# UBX domain-containing protein 2 (UBX2), Saccharomyces cerevisiae [Q04228]

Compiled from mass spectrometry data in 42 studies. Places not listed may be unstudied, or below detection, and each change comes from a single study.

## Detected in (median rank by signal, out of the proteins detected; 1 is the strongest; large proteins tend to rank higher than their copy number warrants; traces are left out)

• meiotic cells: rank 1500 of 2600 (1 study)
• cultured cells: rank 1900 of 3800 (39 studies, middle half 1700 to 2300)

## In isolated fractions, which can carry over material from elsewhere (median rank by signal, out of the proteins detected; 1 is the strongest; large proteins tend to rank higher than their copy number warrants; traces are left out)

• cultured cells, ER membranes, Rtn1 immunoisolation: rank 74 of 1600 (1 study)
• cultured cells, ER membranes, Elo3 immunoisolation: rank 210 of 2100 (1 study)
• cultured cells, carbonate-washed membranes: rank 270 of 2900 (1 study)
• cultured cells, vacuolar membrane: rank 450 of 2600 (1 study)
• cultured cells, crude membranes: rank 750 of 3500 (1 study)

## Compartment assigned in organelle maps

• endoplasmic reticulum: yeast cells

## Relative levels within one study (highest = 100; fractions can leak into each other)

• fractions of cultured cells: ER membranes, Rtn1 immunoisolation 100, carbonate-washed membranes 19, crude membranes 8, whole 4
• fractions of cultured cells: 6,000 g pellet 100, 3,000 g pellet 98, 1,000 g pellet 83, 12,000 g pellet 51, down to 24,000 g pellet 18

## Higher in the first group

• tunicamycin (4 h) vs untreated — wild-type Saccharomyces cerevisiae cells grown in SCD medium — 1.6-fold (n=4)
• ups1Δ vs wild type — Saccharomyces cerevisiae cells grown in synthetic complete glucose medium — 1.5-fold (n=4)
• ethanol vs glucose as carbon source, wild type — Saccharomyces cerevisiae cells — 1.7-fold (n=4)
• oleate vs glucose as carbon source — whole cells of Saccharomyces cerevisiae strain BY4741 — 1.6-fold (n=4)

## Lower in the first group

• 42 °C for 60 min vs 25 °C, Hsf1-depleted Msn2/4-deleted cells — Saccharomyces cerevisiae cells — 1.9-fold (n=3)
• desiccated and rehydrated soluble fraction vs total lysate — clarified lysate of Saccharomyces cerevisiae BY4742 cells from log-phase culture — 3.1-fold (n=3)

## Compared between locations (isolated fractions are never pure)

• Elo3-isolated ER membranes vs whole cell lysate — Saccharomyces cerevisiae cells expressing Elo3 bait grown in SCD complete medium — 26-fold higher (n=3)
• Rtn1-isolated ER membranes vs whole cell lysate — Saccharomyces cerevisiae cells expressing Rtn1 bait grown in SCD complete medium — 21-fold higher (n=3)